## Homo sapiens MDM2, E3 ubiquitin-protein ligase Mdm2

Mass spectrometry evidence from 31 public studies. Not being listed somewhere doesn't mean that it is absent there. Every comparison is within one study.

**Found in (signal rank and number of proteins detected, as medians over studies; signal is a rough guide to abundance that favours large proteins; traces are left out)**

  naive pluripotent stem cells — #2600 of 4300 (1 study)
  MD55A3 cells — #4000 of 7700 (1 study)
  cultured breast cell line — #4300 of 6900 (1 study)
  MDA-MB-231 cells — #4000 of 5900 (1 study)
  luminal progenitor cells — #4000 of 5800 (1 study)
  NCI-H929 cells — #5400 of 8500 (1 study)
  MM.1S cells — #5500 of 8300 (1 study)
  OCI-Ly1 cells — #5500 of 7900 (1 study)
  lymphoma cell lines — #6000 of 9100 (1 study)
  HT-1080 cells — #5900 of 8900 (1 study)

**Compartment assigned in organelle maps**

  nucleus — NCI-H1568 cells, NCI-H1975 cells, NCI-H2009 cells, NCI-H727 cells

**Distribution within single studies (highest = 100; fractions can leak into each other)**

  MCF7 cells 100, CAL-51 cells 89, HCC1143 cells 67, T47D cells 65, down to MDA-MB-157 cells 43

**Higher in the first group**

  riboflavin-deficient vs 1 µM riboflavin medium, 144 h, in human A375 melanoma cells: 2.1× (n=5)
  actinomycin D + nutlin-3a vs untreated, in human A549 lung carcinoma cells (lysate): 33× (n=3)
  EBV infection (2 days) vs uninfected, in primary B cells isolated from human peripheral blood and cultured: 3.8× (n=3)
  EBV infection (4 days) vs uninfected, in primary B cells isolated from human peripheral blood and cultured: 2.8× (n=3)
  EBV infection (7 days) vs uninfected, in primary B cells isolated from human peripheral blood and cultured: 2.5× (n=3)
  EBV infection (14 days) vs uninfected, in primary B cells isolated from human peripheral blood and cultured: 2.7× (n=3)
  EBV infection (28 days) vs uninfected, in primary B cells isolated from human peripheral blood and cultured: 2.6× (n=3)
  covalent PIN1 inhibitor CL41 vs DMSO, in cultured human cells: 1.7× (n=2)
  covalent PIN1 inhibitor CL71 vs DMSO, in cultured human cells: 1.3× (n=2)
  MG132 vs DMSO in complete medium, in human HEK293T cells: 2.7× (n=4)
  diclofenac vs DMSO vehicle, in human HepG2 hepatoma cells: 1.6× (n=3)
  elesclomol with CuCl2 vs vehicle (DMSO), in human HT-1080 fibrosarcoma cells: 2.2× (n=3)
  8 uM Bortezomib (4 h) vs untreated, proliferative cells, in human IMR90 lung fibroblasts: 5× (n=4)
  8 uM Bortezomib (4 h) vs untreated, senescent cells, in human IMR90 lung fibroblasts: 4.4× (n=4)
  doxycycline-induced CTTN knockdown vs uninduced, in Mel-167 circulating melanoma tumor cell line with doxycycline-inducible CTTN shRNA: 2.4× (n=3)
  IFN-γ (48 h) vs no IFN-γ, both with negative control siRNA, in human NCI-H1944 lung adenocarcinoma cells: 1.6× (n=3)
  IFN-γ (48 h) vs no IFN-γ, both with PTP4A1 siRNA, in human NCI-H1944 lung adenocarcinoma cells: 1.4× (n=3)
  Nutlin-3a (24 h) vs DMSO, in RFX7 knock-out cells, in human U2OS osteosarcoma cells: 2× (n=10)

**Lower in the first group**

  CB039 (24 h) vs DMSO, in human HCT-116 colon cancer cells: 1.5× (n=4)
  E14 (1 µM, 18 h) vs DMSO, in human MM.1S multiple myeloma cells: 3.1× (n=4)
  5 uM brequinar (7 days) vs DMSO, in human PaTu-8902 pancreatic cancer cells: 1.3× (n=3)

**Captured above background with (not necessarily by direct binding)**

  TurboID-TRIM52 pull-down vs TurboID-EGFP pull-down, both with epoxomicin, in streptavidin pull-downs of biotinylated proteins from human RKO cells expressing TurboID-TRIM52 vs streptavidin pull-downs of biotinylated proteins from human RKO cells expressing TurboID-EGFP: 22× (n=3)
  probe 1 vs Navtemadlin alone without probe, in streptavidin-enriched proteins from human SJSA-1 cells photo-crosslinked with clickable probes: 3.2× (n=4)
  probe 2 vs Navtemadlin alone without probe, in streptavidin-enriched proteins from human SJSA-1 cells photo-crosslinked with clickable probes: 4.8× (n=4)
  RNF4-TULIP2 pull-down vs RNF4-TULIP2-ΔGG pull-down, in Ni-NTA pull-downs of RNF4-TULIP2 constructs from human U2OS cells: quantified only in RNF4-TULIP2 (n=2)
  TurboID-TAp53β pull-down vs TurboID alone, in streptavidin pull-downs from human U2OS Flp-In T-REx cells expressing TurboID fusions, induced with tetracycline for 24 h: quantified only in TAp53β (n=3)

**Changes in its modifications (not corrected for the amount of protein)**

  S166 phosphorylation (Q00987): HBSS starvation (1 h) vs fed DMEM, in human A549 cells: 2.5× lower (n=6)
  S166 phosphorylation (Q00987): rapamycin (1 h) vs untreated in DMEM, in human A549 cells: 3.2× lower (n=6)
  S166 phosphorylation (Q00987): cardiac progenitor cell EVs (30 min) vs PBS, in human HMEC-1 microvascular endothelial cells: 1.9× higher (n=3)
  S166 phosphorylation (Q00987): calcium ionophore-derived EVs (30 min) vs PBS, in human HMEC-1 microvascular endothelial cells: 2× higher (n=3)
  S166 phosphorylation (Q00987): activation for 6 h vs unstimulated, in human Jurkat T cells: 1.8× higher (n=3)
  S166 phosphorylation (Q00987): activation for 18 h vs unstimulated, in human Jurkat T cells: 2× higher (n=3)
  S166 phosphorylation (Q00987): DYRK1B-SFB overexpression (doxycycline, 36 h) vs DYRK1B control line, in human RPE1 epithelial cells: 1.5× higher (n=2)